**Mge2, GrpE protein homolog 2, mitochondrial, Arabidopsis thaliana**

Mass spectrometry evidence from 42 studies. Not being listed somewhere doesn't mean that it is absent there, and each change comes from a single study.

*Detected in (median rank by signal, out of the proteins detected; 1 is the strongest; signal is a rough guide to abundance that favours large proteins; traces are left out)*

embryo  rank 230 of 1900 (1 study)
cell suspension culture  rank 450 of 4800 (1 study)
mature pollen  rank 450 of 3700 (1 study)
cultured cells  rank 550 of 3500 (3 studies, 500 to 720)
leaf  rank 1000 of 3200 (6 studies, 630 to 2200)
leaf epidermis (Arabidopsis thaliana with Fusarium graminearum)  rank 1300 of 3600 (1 study)
whole plant  rank 1500 of 4900 (3 studies, 1100 to 1700)
leaf epidermis  rank 1400 of 3700 (1 study)
seedling  rank 1800 of 4000 (13 studies, middle half 1500 to 2000)
seed  rank 3700 of 7800 (1 study)
root  rank 4300 of 6600 (5 studies, 1700 to 5500)

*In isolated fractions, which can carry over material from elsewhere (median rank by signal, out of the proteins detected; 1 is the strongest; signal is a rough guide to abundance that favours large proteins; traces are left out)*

cell suspension culture, soluble fraction  rank 930 of 6000 (1 study)
chloroplasts  rank 1000 of 3700 (1 study)

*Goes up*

ciaf1-1 mutant vs wild type Col-0 — leaves of mature rosette of Arabidopsis thaliana — 1.4× (n=2)
90 min twilight vs 0 min twilight in wild type — rosettes of Arabidopsis thaliana Col-0 plants grown in 12 h light/12 h dark — 1.8× (n=4)
imbibed (48 h) vs after-ripened seeds, monosomal fraction — seeds of Arabidopsis thaliana accession Cvi-0 — 5.5× (n=3)
96 h white light vs 0 h (etiolated) — whole seedlings of Arabidopsis thaliana Col-0 grown 3 days in the dark — 1.6× (n=3)
var1-1 mutant vs wild type, under cold stress at 12 °C — whole Arabidopsis thaliana plants — 1.9× (n=3)

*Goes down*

lincomycin vs untreated, in Col-0 — 6-day-old Arabidopsis thaliana Col-0 seedlings — quantified only in Col-0 control (n=3)
carbon starvation vs control with carbon — Arabidopsis thaliana Col-0 plants — 1.8× (n=4)
carbon starvation vs control with carbon, in atg5 knockout — Arabidopsis thaliana plants — 1.8× (n=4)
carbon starvation vs control with carbon, in atg8 nine-gene mutant — Arabidopsis thaliana plants — 1.6× (n=4)

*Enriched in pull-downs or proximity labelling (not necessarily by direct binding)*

IMTACT affinity-purified vs crude mitochondrial fraction, flower buds — mitochondria from flower buds of Arabidopsis thaliana expressing the IMTACT construct — 1.7× (n=4)
MTF BirA mitochondrial pull-down vs wild-type control pull-down — streptavidin pull-downs of mitochondria from Arabidopsis thaliana root cell cultures — 2.5× (n=3)
mRACE pull-down of MTF-labelled mitochondria vs wild-type negative control, root cultures — mRACE affinity purifications from Arabidopsis thaliana root cultures — 2.7× (n=3)
mRACE pull-down of MTF-labelled mitochondria vs wild-type negative control, seedlings — mRACE affinity purifications from seedlings of Arabidopsis thaliana — 2.4× (n=4)